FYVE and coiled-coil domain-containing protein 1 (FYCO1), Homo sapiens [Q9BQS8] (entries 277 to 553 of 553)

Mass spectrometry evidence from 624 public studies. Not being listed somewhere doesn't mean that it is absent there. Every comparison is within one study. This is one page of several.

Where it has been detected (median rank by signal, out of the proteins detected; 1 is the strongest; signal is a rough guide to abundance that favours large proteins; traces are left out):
• cultured breast cell line: no. 3200 of 6900 (1 study)
• placenta barrier model: no. 3200 of 7000 (1 study)
• MCF10A cells: no. 3300 of 7200 (3 studies, 3000 to 5600)
• breast: no. 3100 of 6600 (2 studies, 2900 to 3300)
• PEO1 cells: no. 3100 of 6300 (1 study)
• A549-hACE2 cells: no. 3200 of 6700 (1 study)
• cardiac organoids: no. 3200 of 6600 (1 study)
• liver: no. 2800 of 5100 (11 studies, middle half 2000 to 3200)
• adrenal gland: no. 3200 of 6900 (2 studies, 2500 to 4000)
• HBEC3-KT cells: no. 2700 of 4600 (1 study)
• THP-1 cells: no. 2600 of 4400 (3 studies, 2400 to 4200)
• KM12SM cells: no. 3200 of 6700 (1 study)
• HaCaT cells: no. 3600 of 8400 (3 studies, 2800 to 5600)
• NCI-H2030 cells: no. 2900 of 5600 (2 studies, 2700 to 3200)
• Flp-In 293 cells: no. 3400 of 7700 (1 study)
• HEK293T cells: no. 3300 of 7300 (17 studies, middle half 2000 to 4800)
• KM12 cells: no. 2600 of 4300 (1 study)
• OCI-AML3 cells: no. 2700 of 4500 (2 studies, 1500 to 3800)
• liver sinusoidal endothelial cells: no. 3300 of 6800 (1 study)
• colon: no. 2600 of 4400 (3 studies, 2500 to 3100)
• LX-2 cells: no. 3400 of 7300 (2 studies, 3100 to 3800)
• colon goblet cells: no. 3300 of 6800 (1 study)
• bronchial epithelial cells: no. 3000 of 5500 (1 study)
• SaOS-2 cells: no. 3300 of 7000 (1 study)
• monocytes: no. 2500 of 3900 (1 study)
• A375 cells: no. 3200 of 6200 (7 studies, 2400 to 3900)
• U251 cells: no. 3000 of 5400 (3 studies, 2300 to 4800)
• colorectal cancer organoids: no. 3200 of 6300 (2 studies, 2600 to 3900)
• HCT116 cells: no. 3300 of 6700 (16 studies, middle half 2600 to 3800)
• bronchial epithelial cells (Homo sapiens with Severe acute respiratory syndrome-related coronavirus): no. 3000 of 5400 (1 study)
• U1 cells (Homo sapiens with Human immunodeficiency virus 1): no. 3300 of 6400 (1 study)
• SK-MEL-239 cells: no. 2800 of 4700 (1 study)
• bronchial epithelial cells (Homo sapiens with Severe acute respiratory syndrome coronavirus 2): no. 3000 of 5400 (1 study)
• naive T cells: no. 3000 of 5400 (1 study)
• kidney tubules: no. 2900 of 5000 (1 study)
• HEK293 cells: no. 3400 of 7100 (24 studies, middle half 2200 to 4000)
• Panc 10.05 cells: no. 3000 of 5500 (1 study)
• enteroids: no. 3300 of 6300 (1 study)
• ovarian carcinoma: no. 2700 of 4400 (1 study)
• GP2d cells: no. 3300 of 6200 (1 study)
• KYSE-270 cells: no. 3800 of 8300 (1 study)
• Ewing sarcoma cells: no. 3600 of 7300 (1 study)
• articular chondrocytes: no. 3500 of 7200 (1 study)
• SNU-C5 cells (Homo sapiens with Escherichia coli): no. 4000 of 9100 (1 study)
• myocardium: no. 3200 of 6000 (1 study)
• aortic smooth muscle cells: no. 3000 of 5300 (1 study)
• IMR-90 cells: no. 3600 of 7500 (1 study)
• Calu-3 cells: no. 3600 of 7400 (2 studies, 3400 to 3800)
• Mast97 cells: no. 3900 of 8700 (1 study)
• EGI-1 cells: no. 3200 of 5800 (1 study)
• KM12C cells: no. 3500 of 6800 (1 study)
• LS1034 cells: no. 3700 of 7900 (1 study)
• T24 cells: no. 3700 of 7700 (2 studies, 2000 to 5500)
• temporal artery: no. 2800 of 4200 (1 study)
• SK-MEL-147 cells: no. 3800 of 8000 (1 study)
• colon mucosa: no. 2900 of 4600 (2 studies, 2800 to 3000)
• colorectal tumor: no. 3800 of 8000 (2 studies, 3700 to 4000)
• DLD-1 cells: no. 3800 of 7800 (4 studies, 1800 to 5600)
• HLE-B3 cells: no. 2900 of 4600 (1 study)
• PSN1 cells: no. 4100 of 8900 (1 study)
• SH-SY5Y cells: no. 4000 of 8600 (6 studies, 2400 to 4400)
• SNU-C5 cells: no. 3800 of 8000 (1 study)
• OECM-1 cells: no. 3500 of 6700 (1 study)
• BLM cells: no. 3800 of 7700 (1 study)
• Flp-In T-REx 293 cells: no. 4000 of 8300 (1 study)
• H441 cells: no. 3900 of 7700 (2 studies, 3800 to 4000)
• OVCAR-3 cells: no. 4100 of 8700 (2 studies, 3000 to 5300)
• sperm: no. 3700 of 6800 (2 studies, 2000 to 5400)
• cultured cancer cells: no. 4100 of 8300 (1 study)
• U937 cells: no. 3600 of 6400 (3 studies, 1300 to 3700)
• skin organoid epidermis: no. 3800 of 7100 (1 study)
• DAOY cells: no. 3800 of 7000 (1 study)
• K562 cells: no. 3900 of 7500 (9 studies, middle half 2600 to 4400)
• Caco-2 cells (Homo sapiens with Severe acute respiratory syndrome coronavirus 2): no. 3600 of 6100 (2 studies, 3200 to 4000)
• CD4+ T cells: no. 3300 of 5300 (2 studies, 1800 to 4800)
• DU145 cells: no. 3600 of 6200 (2 studies, 3200 to 4000)
• trophoblast stem cells: no. 3000 of 4400 (1 study)
• bronchoalveolar lavage fluid: no. 3100 of 4600 (1 study)
• ME-1 cells: no. 3500 of 5800 (1 study)
• BT40 cells: no. 3200 of 4600 (1 study)
• H1299 cells: no. 4100 of 7500 (2 studies, 3900 to 4200)
• liver metastasis: no. 4000 of 7000 (1 study)
• HT-29 cells: no. 4400 of 8300 (4 studies, 2000 to 6700)
• KCNR cells: no. 4500 of 8700 (1 study)
• HPAF-II cells: no. 3400 of 4900 (1 study)
• umbilical vein endothelial cells: no. 3700 of 5900 (3 studies, 1700 to 3700)
• astrocytes: no. 3600 of 5600 (1 study)
• AML cells: no. 3800 of 6300 (2 studies, 3500 to 4200)
• microglia: no. 4100 of 7200 (1 study)
• MM.1S cells: no. 4400 of 8300 (1 study)
• RD cells: no. 4300 of 7700 (2 studies, 2600 to 6000)
• MelJuSo cells: no. 4000 of 6700 (1 study)
• T cells: no. 3600 of 5400 (1 study)
• HEL cells: no. 3600 of 5500 (1 study)
• A549-ACE2 cells (Homo sapiens with Severe acute respiratory syndrome-related coronavirus): no. 3700 of 5700 (1 study)
• astrocytes (Homo sapiens with Severe acute respiratory syndrome coronavirus 2): no. 3700 of 5600 (1 study)
• MAST109 cells: no. 4600 of 8700 (1 study)
• astrocytes (Homo sapiens with Human immunodeficiency virus 1 with Severe acute respiratory syndrome coronavirus 2): no. 3700 of 5600 (1 study)
• cholangiocytes: no. 4300 of 7500 (1 study)
• SW620 cells: no. 4300 of 7300 (2 studies)
• iPSC-derived cardiomyocytes: no. 4100 of 6500 (3 studies, 3400 to 6000)
• HAP1 cells: no. 4400 of 7600 (5 studies, 3200 to 5400)
• PNT1A cells: no. 3700 of 5300 (1 study)
• peripheral blood AML blasts: no. 3700 of 5500 (1 study)
• LPS141 cells: no. 4600 of 8200 (1 study)
• colon cancer cells: no. 4000 of 6100 (1 study)
• induced hepatocytes: no. 3900 of 5900 (1 study)
• SEM cells: no. 4700 of 8100 (1 study)
• HEL92.1.7 cells: no. 3900 of 5800 (1 study)
• A549 cells (Homo sapiens with Human adenovirus C serotype 5): no. 3900 of 5600 (1 study)
• HUVEC-CS cells: no. 4000 of 5900 (1 study)
• DKFZ-BT40 cells: no. 4000 of 5600 (1 study)
• MFM223 and MDA-MB-231 cells: no. 4400 of 6900 (1 study)
• A431 cells: no. 4700 of 8000 (2 studies, 4400 to 5100)
• DKFZ-BT66 cells: no. 4000 of 5700 (1 study)
• Mono-Mac-6 cells: no. 4100 of 6000 (1 study)
• Huh7 cells (Homo sapiens with MERS coronavirus): no. 4400 of 6900 (1 study)
• RCC4 cells: no. 4200 of 6300 (1 study)
• gastric cancer cell lines: no. 4700 of 7500 (1 study)
• prostate cancer cells: no. 4900 of 8400 (2 studies, 4600 to 5300)
• lung adenocarcinoma cells: no. 4600 of 7100 (2 studies, 3500 to 5700)
• lymphoma cell lines: no. 5300 of 9100 (1 study)
• A2780 cells: no. 4700 of 7300 (1 study)
• 293T cells (Homo sapiens with Severe acute respiratory syndrome coronavirus 2): no. 4800 of 7600 (1 study)
• 293T cells: no. 4900 of 7600 (1 study)
• QBI-293 cells: no. 4700 of 7000 (1 study)
• Huh7 cells (Homo sapiens with Severe acute respiratory syndrome coronavirus 2): no. 4900 of 7600 (1 study)
• HMy2.C1R cells: no. 5000 of 7700 (1 study)
• T-REx-293 cells: no. 5400 of 8900 (1 study)
• EBC-1 cells: no. 4900 of 7100 (1 study)
• head and neck squamous cell carcinoma tumor: no. 5600 of 9200 (1 study)
• PANC-1 cells: no. 5300 of 8400 (3 studies, 3800 to 6000)
• NCI-H1975 cells: no. 5200 of 7900 (1 study)
• RC-K8 cells: no. 5200 of 7800 (1 study)
• COR-L24 cells: no. 5400 of 8500 (1 study)
• leukemic stem/progenitor cells: no. 5300 of 7800 (1 study)
• HMC3 cells: no. 5400 of 8100 (2 studies, 5300 to 5400)
• trophectoderm-like cells: no. 5600 of 8600 (1 study)
• prefrontal cortex: no. 5700 of 8500 (1 study)
• iPSC-derived neural cells: no. 5700 of 8300 (1 study)

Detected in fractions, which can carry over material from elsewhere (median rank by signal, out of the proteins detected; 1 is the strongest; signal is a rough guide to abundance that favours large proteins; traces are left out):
• K562 cells, lysosomes: no. 210 of 3700 (1 study)
• fibroblasts, cytosol: no. 390 of 6100 (1 study)
• K562 cells, lysosomal insoluble fraction: no. 300 of 3600 (1 study)
• fibroblasts, cytosol (Homo sapiens with Murine respirovirus): no. 480 of 5900 (1 study)
• fibroblasts, organelles (Homo sapiens with Murine respirovirus): no. 630 of 6700 (1 study)
• A549 cells, late endosomes (Homo sapiens with Influenza A virus): no. 850 of 7200 (1 study)
• fibroblasts, organelles: no. 870 of 6700 (1 study)
• HEK293T cells, lysosomes: no. 580 of 2700 (1 study)
• myoblasts, membranes: no. 740 of 3000 (1 study)
• foreskin fibroblasts, cytoplasm: no. 1000 of 5900 (1 study)
• engineered vascular tissue, soluble extract: no. 1400 of 8100 (1 study)
• engineered vascular tissue, ECM-enriched extract (guanidine): no. 1400 of 7800 (1 study)
• fibroblasts, nucleus (Homo sapiens with Murine respirovirus): no. 1400 of 6600 (1 study)
• fibroblasts, nucleus: no. 1500 of 6600 (1 study)
• retinal pigment epithelium, mitochondria-enriched fraction: no. 1200 of 4100 (1 study)
• neuroblastoma xenograft, plasma membrane: no. 1200 of 4300 (1 study)
• HEK293T cells, microsomes: no. 1600 of 6400 (1 study)
• Huh7 cells, cytoplasm: no. 1700 of 5700 (1 study)

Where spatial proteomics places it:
• cytoplasm: MRC-5 cells, fibroblasts

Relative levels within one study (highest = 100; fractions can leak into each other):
• pleura cancer cell lines 100, thyroid cancer cells 82, prostate cancer cell lines 80, central nervous system cancer cell lines 76, down to haematopoietic and lymphoid cancer cell lines 36
• SK-BR-3 cells 100, HCC70 cells 61, BT-549 cells 59, HCC1937 cells 57, down to HCC1569 cells 30
• HCC1419 cells 100, T47D cells 98, HCC1143 cells 71, BT-20 cells 68, down to MDA-MB-157 cells 38
• SUM185PE cells 100, MDA-MB-453 cells 67, MDA-MB-231 cells 53, HCC1937 cells 47, down to HCC2157 cells 28
• foreskin fibroblasts 100, induced pluripotent stem cells 19, embryoid bodies 13
• RKO cells 100, HT-29 cells 60, induced pluripotent stem cells 52
• foreskin fibroblasts 100, embryoid bodies 50, embryonic stem cells 45
• foreskin fibroblasts 100, embryoid bodies 43, embryonic stem cells 42
• RPMI-7951 cells 100, G-361 cells 90, SK-MEL-3 cells 84, A375 cells 43, down to SK-MEL-1 cells 25
• TALL-104 cells 100, COG-LL-355h cells 98, COG-LL-394h cells 95, DND-41 cells 87, down to REH cells 32
• SU.86.86 cells 100, KYSE-270 cells 41, COR-L24 cells 16, TT cells 4
• RPE1 cells 100, HCT116 cells 49, HEK293T cells 36, U2OS cells 35
• SK-MEL-147 cells 100, BLM cells 97, SK-MEL-2 cells 94, NCI-H2030 cells 89, down to K562 cells 37
• AsPC-1 cells 100, MIA PaCa-2 cells 98, HPAC cells 65, SW1990 cells 54, down to PANC-1 cells 29
• LNCaP cells 100, GAMG cells 95, U2OS cells 57, RKO cells 48, down to Jurkat cells 9
• fractions of HEK293T cells: microsomes 100, REEP5-positive ER membrane vesicles 67, whole 48

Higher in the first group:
• human A431 Sac1-degron cells; 5 µM cvxIAA (3 h) vs DMSO (3 h): 2× (n=3)
• primary chronic lymphocytic leukemia B cells from peripheral blood of patients, cultured ex vivo; 12 h after BCR stimulation vs before stimulation: 2.8× (n=6)
• colorectal carcinoma tissue vs colorectal adenoma tissue; colorectal cancer vs adenoma: 1.9× (n=30)
• primary human coronary artery endothelial cells cultured for 7 days; 1% O2 vs 20% O2 for 7 days: 1.6× (n=5)
• cultured human cells (FamC set); Torin plus ATR inhibitor vs Torin alone: 1.7× (n=4)
• cultured human cells (FamB set); Torin plus ATR inhibitor vs Torin alone: 1.5× (n=4)
• cultured human cells; FBL knockdown vs scrambled control, 96 h: 1.3× (n=3)
• normal human dermal fibroblasts cultured in vitro; conversion into adipocyte-like cells vs non-converted fibroblasts: 1.9× (n=6)
• human HEK293 Flp-In T-REx cells; ATP5MG-tFT expression vs no fusion protein: quantified only in ATP5MG-tFT (n=4)
• CD34-positive hematopoietic stem cells from mobilized peripheral blood of healthy donors, expanded in vitro; 14 days on 2D polystyrene vs day 0: 1.9× (n=4)
• CD34-positive hematopoietic stem cells from mobilized peripheral blood of healthy donors, expanded in vitro; 14 days on 3D PDMS scaffolds vs day 0: 1.9× (n=4)
• human HMC3 microglial cells; Torin2 (24 h) vs DMSO: 2.5× (n=3)
• human HT-1080 fibrosarcoma cells; miR-940 overexpression vs control pre-miR transfection: 2× (n=4)
• H9 human embryonic stem cells differentiating into induced neurons by NGN2 induction; day 8 vs day 0 of neuronal differentiation: 1.4× (n=2)
• human H9 embryonic stem cell-derived induced neurons at day 20 of differentiation; ATG12 knockout vs wild type: 1.7× (n=4)
• human iPSC-derived cardiomyocytes; day 60 vs day 5 of maturation, cTnC D65A mutant: 11× (n=3)
• human iPSC-derived endothelial cells vs human induced pluripotent stem cells; iPSC-derived endothelial cells (day 21) vs undifferentiated iPSCs: 2.9× (n=3)
• human induced pluripotent stem cells differentiated into keratinocytes in culture; day 17 of differentiation vs day 0: 3.2× (n=5)
• human Ff-I01 iPSCs differentiated into hepatocyte-like cells in 2D culture; day 21 of differentiation vs day 0 iPSCs: 2.2× (n=3)
• immortalized human KM155C25 skeletal muscle satellite cells; differentiation day 2 (48 h) vs proliferating myoblasts (day -1): 1.5× (n=3)
• immortalized human KM155C25 skeletal muscle satellite cells; differentiation day 3 (72 h) vs proliferating myoblasts (day -1): 1.9× (n=3)
• immortalized human KM155C25 skeletal muscle satellite cells; differentiation day 4 (96 h) vs proliferating myoblasts (day -1): 2.1× (n=3)
• liver tissue from patients with hepatocellular carcinoma; hepatocellular carcinoma tumor vs adjacent non-tumor tissue: 1.7× (n=124)
• human MDA-MB-231 breast cancer cells; palbociclib (7 days) vs DMSO, in serum-containing medium: 1.4× (n=2)
• human MDA-MB-231 breast cancer cells; palbociclib (7 days) vs DMSO, serum-free medium for the last 24 h: 1.4× (n=3)
• human OE33 oesophageal adenocarcinoma cells; radioresistant OE33R vs parental radiosensitive OE33P: 1.6× (n=4)
• human PANC-1 pancreatic cancer cells; RMC-7977 (168 h) vs DMSO: 2.1× (n=3)
• pancreatic cells differentiated in vitro from human embryonic stem cell line HUES8; day 59 duct-like organoids vs day 13 pancreatic progenitors: 1.7× (n=3)
• human PaTu-8902 pancreatic cancer cells; 500 nM brequinar (7 days) vs DMSO: 1.8× (n=3)
• human PaTu-8902 pancreatic cancer cells; 5 uM brequinar (7 days) vs DMSO: 1.9× (n=3)
• human PC3 prostate cancer cells vs human RWPE-1 benign prostate epithelial cells; PC3 prostate cancer cells vs benign RWPE-1 cells, both in MEM: 2.2× (n=3)
• PMA-differentiated human THP-1 macrophages vs human THP-1 cells; PMA-differentiated M0 macrophages vs undifferentiated THP-1 monocytes: 1.6× (n=3)
• human WI-38 fibroblast cells; aging vs control: 1.7×

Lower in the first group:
• human A375 melanoma cells; gemcitabine (20 nM, 24 h) vs untreated: 1.5× (n=3)
• human A375 melanoma cells; CR-1-31-B (10 nM, 36 h) vs DMSO: 1.6× (n=4)
• differentiated polarized monolayers of human ARPE-19 cells; LPS (24 h) vs untreated: 1.3× (n=3)
• brain microvessels isolated from post-mortem human cortex; development group (neonates and infants) vs children and adults: 2.6× (n=10)
• 10-week cortical organoids differentiated from human induced pluripotent stem cells vs human induced pluripotent stem cells (UCLiOO017-A-1 line); cortical organoids (IDMA medium) vs undifferentiated iPSCs: quantified only in iPSC (n=3)
• embryoid bodies differentiated from human hi12 iPSCs vs human hi12 induced pluripotent stem cells; embryoid bodies vs iPSCs: 1.5× (n=3)
• human HEK293T cells; CerS6-Flag transfection vs empty vector: 1.6× (n=4)
• human HEK293T cells; cysteine-free medium vs complete medium (24 h): 1.5× (n=4)
• lysosomes purified from human HEK293T cells; LYSET knockout vs wild type: 1.7× (n=3)
• human HFF-1 foreskin fibroblasts; HCMV infection (72 h) vs mock, in wild-type cells: 1.6× (n=4)
• human Huh7.5 hepatoma cells transduced with lentivirus; Zika virus infection vs mock, in empty-vector control cells: 4.9× (n=4)
• human induced pluripotent stem cells 201B7 vs human dermal fibroblasts HDF1388 in culture; iPSC 201B7 vs parental dermal fibroblasts: 7.2× (n=3)
• infrarenal abdominal aorta tissue from human adults; aneurysm tissue without thrombus vs control aorta: 9.4× (n=5)
• human KOLF2.1J iPSCs differentiated into neurons in culture; day 10 of neuronal differentiation vs undifferentiated iPSCs: 2.1× (n=5)
• human KOLF2.1J iPSCs differentiated into neurons in culture; day 14 of neuronal differentiation vs undifferentiated iPSCs: 8.8× (n=5)
• human KOLF2.1J iPSCs differentiated into neurons in culture; day 21 of neuronal differentiation vs undifferentiated iPSCs: 8.1× (n=5)
• human Ff-I01 iPSCs differentiated into hepatocyte-like cells in 2D culture; day 4 of differentiation vs day 0 iPSCs: 1.6× (n=2)
• human K029A melanoma cells; chronic BRAF-inhibitor resistant vs parental, both DMSO-treated: 1.7× (n=3)
• human LM3 hepatocellular carcinoma cells; MALAT1 knockdown vs negative control: 1.8× (n=3)
• human LNCaP cells; compound T (48 h) vs DMSO: 2.2× (n=3)
• lung tissue of non-small cell lung cancer patients; lung tumor vs normal tumor-adjacent tissue: 1.6× (n=25)
• early-stage non-small cell lung cancer tumours; squamous cell carcinoma vs adenocarcinoma: 1.4× (n=32)
• early-stage non-small cell lung cancer tumours; large cell neuroendocrine carcinoma vs adenocarcinoma: 1.5× (n=10)
• IL-2 expanded human MAIT cells isolated from blood and cultured; stimulation (anti-CD3/CD28, IL-12, IL-18, 18 h) vs IL-2 only: 1.6× (n=4)
• human MDA-MB-231 breast cancer cells; actinomycin D (18 h) vs untreated: 3.3× (n=5)
• human MDA-MB-231 breast cancer cells; CX-5461 (18 h) vs untreated: 2× (n=5)
• human MDA-MB-231 breast cancer cells; BMH-21 (18 h) vs untreated: 3.6× (n=5)
• human PC3 cells; compound T (48 h) vs DMSO: 1.5× (n=3)
• in vitro differentiated human SGBS adipocytes; 10 µM TBBPA vs DMSO (4 days): 1.6× (n=4)
• in vitro differentiated human SGBS adipocytes; 10 µM TCBPA vs DMSO (4 days): 1.5× (n=4)
• human SKBR3 cells; 10-fold excess cysteine vs complete medium (24 h): 1.7× (n=3)
• full-thickness skin biopsies from leg wounds of healthy older adults; 7 days after wounding vs 1 day after wounding: 1.6× (n=14)

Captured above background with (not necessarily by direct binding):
• lysosome immunoprecipitates (LysoIP, HA-tagged) from patient-derived glioblastoma stem-like cells vs FLAG-tag control immunoprecipitates from patient-derived glioblastoma stem-like cells; HA lysosome IP vs FLAG control IP, both mepazine-treated: quantified only in HA mepazine (n=4)
• APEX2 proximity-labelling streptavidin pull-downs from human HEK293 Flp-In T-REx cells; APEX2-ULK1 vs APEX2 alone, both with non-targeting siRNA: 3.9× (n=3)
• streptavidin pull-downs of biotinylated proteins from human Flp-In T-REx 293 cells expressing TurboID fusions; TurboID-TMEM192 vs cytosolic TurboID-NES, both after starvation and replenishment: 59× (n=3)
• streptavidin pull-downs from human HEK293T cells transiently expressing BirA* fusion proteins; BirA*-PHF21A pull-down vs BirA*-NLS: quantified only in PHF21A bait (n=3)
• lysosome immunoprecipitations from human 293T cells expressing tagged TMEM192; TMEM192-3xHA vs TMEM192-2xFLAG IP, in TECPR2 mutant cells: quantified only in MUT HA LysoIP (n=4)
• streptavidin pull-downs of APEX2-biotinylated proteins from human HEK293T cells; lysosomal APEX2 (LAMP1) vs cytosolic APEX2 (NES): 13× (n=3)
• streptavidin pull-downs of APEX2-biotinylated proteins from human HEK293T cells; late endosome/lysosome APEX2 (LAMTOR1) vs cytosolic APEX2 (NES): 9.6× (n=3)
• anti-GFP pull-downs from human MCF-7 cells expressing doxycycline-induced GFP-tagged proteins; GFP-LC3B pull-down vs GFP-3xFLAG alone: quantified only in LC3B (n=4)
• RIME pull-downs from human MCF-7 cells; ERα pull-down vs IgG, both DMSO-treated: quantified only in ER DMSO (n=4)
• RIME pull-downs from human MCF-7 cells; ERα pull-down vs IgG, both dTRIM24-treated: quantified only in ER dTRIM24 (n=4)
• RIME pull-downs from human MCF7 cells; anti-ER pull-down vs rabbit IgG, both Nutlin-treated: 3.8× (n=4)
• streptavidin pull-downs from VPS37A knockout human U-2 OS cells expressing FLAG-APEX2, starved for 90 min; APEX2-LC3B pull-down vs APEX2 alone: 16× (n=3)
• APEX2 proximity-labelling streptavidin pull-downs from human U2OS Flp-In T-REx cells expressing mitochondria-anchored FRB-FIS1; APEX2-ULK1 wild type vs APEX2 alone, both tethered to mitochondria: 3.7× (n=3)

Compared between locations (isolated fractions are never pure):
• Homo sapiens; embryonal carcinoma cells vs foreskin fibroblasts: quantified only in Fibroblasts (n=3)
• Homo sapiens A549 cells; late vs early endosomes, infected without amphotericin B: 3.9× higher (n=3)
• Homo sapiens; cancer-associated fibroblasts vs cancer cell lines: 2.5× higher (n=3)
• Homo sapiens CD4+ T cells; nucleus vs cytosol, resting cells: 2.6× lower (n=3)
• Homo sapiens CD4+ T cells; membrane/organelle fraction vs cytosol, resting cells: 1.6× lower (n=3)
• Homo sapiens; fibroblasts vs iPSCs: 4.8× higher (n=3)
• Homo sapiens; foreskin fibroblasts vs H9 embryonic stem cells: 2.2× higher (n=3)
• Homo sapiens; foreskin fibroblasts vs HS980 embryonic stem cells: 2.3× higher (n=3)
• Homo sapiens foreskin fibroblasts; nuclear vs cytoplasmic fraction, mock-infected: 4.1× lower (n=3)
• human HEK293T cells expressing cleavable epitope-tagged REEP5; microsomes vs cell lysate: 1.8× higher (n=3)
• human HEK293T cells expressing cleavable epitope-tagged SEC61b; microsomes vs cell lysate: 3× higher (n=3)
• Homo sapiens; HLE cells vs PH5CH hepatocytes: 1.7× higher (n=3)
• Homo sapiens; stroma vs tumor epithelium: 2.3× higher (n=15)
• Homo sapiens; RKO cells vs iPSCs: 1.9× higher (n=3)
• Homo sapiens; fibroblast-like synoviocytes vs mesenchymal stromal cells: 1.6× higher (n=5)

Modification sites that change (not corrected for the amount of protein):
• S196 phosphorylation (Q9BQS8): left ventricle myocardium of adult humans; advanced heart failure vs non-failing control: 2.2× lower (n=8)
• S196 phosphorylation (Q9BQS8): human PANC-1 pancreatic carcinoma cells; vvDD-IL2 vaccinia virus infection vs mock: 1.4× lower (n=4)
• S342 phosphorylation (Q9BQS8): washed blood platelets from healthy adult volunteers; CRP-XL (10 µg/ml, 5 min) vs resting: 2× higher (n=5)
• S342 phosphorylation (Q9BQS8): human cardiac myocytes (HCM) in culture; 10% serum (10 min) vs untreated: 2.9× higher (n=4)
• S342 phosphorylation (Q9BQS8): human HaCaT cells; 10% serum (10 min) vs untreated: 110× higher (n=4)
• S342 phosphorylation (Q9BQS8): human ML-1 cells; 10% serum (10 min) vs untreated: 2.6× higher (n=4)
• S580 phosphorylation (Q9BQS8): human cardiac myocytes (HCM) in culture; 10% serum (10 min) vs untreated: 1.9× higher (n=4)
• S609 phosphorylation (Q9BQS8): human PANC-1 pancreatic carcinoma cells; vvDD-IL2 vaccinia virus infection vs mock: 3.1× higher (n=4)
• S735 phosphorylation (Q9BQS8): human cardiac myocytes (HCM) in culture; 10% serum (10 min) vs untreated: 1.9× higher (n=4)